ITIH3 (Inter-alpha-trypsin inhibitor heavy chain H3), Oryctolagus cuniculus [Q9GLY5]

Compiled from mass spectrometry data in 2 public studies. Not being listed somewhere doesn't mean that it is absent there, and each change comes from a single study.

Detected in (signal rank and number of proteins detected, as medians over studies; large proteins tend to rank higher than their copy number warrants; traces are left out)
- heart left ventricle; rank 830 of 4300 (1 study)

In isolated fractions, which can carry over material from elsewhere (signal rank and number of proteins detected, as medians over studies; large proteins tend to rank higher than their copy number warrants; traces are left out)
- blood serum, depleted of abundant proteins; rank 34 of 310 (1 study)
- blood serum, depleted of abundant proteins (Oryctolagus cuniculus with Schistosoma japonicum); rank 40 of 280 (1 study)

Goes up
- serum of New Zealand rabbits depleted of albumin and IgG; 6 weeks after Schistosoma japonicum infection vs before infection: 2.3x (n=3, technical repeats)